## FUZ Protein fuzzy homolog in Homo sapiens [Q9BT04]

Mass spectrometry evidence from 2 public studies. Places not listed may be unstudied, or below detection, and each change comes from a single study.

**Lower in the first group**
- H9 human embryonic stem cells differentiating into induced neurons by NGN2 induction; day 10 vs day 0 of neuronal differentiation: 1.4x (n=2)
- H9 human embryonic stem cells differentiating into induced neurons by NGN2 induction; day 12 vs day 0 of neuronal differentiation: 1.4x (n=2)
- human NCI-H660 cells; compound T (48 h) vs DMSO: 1.5x (n=3)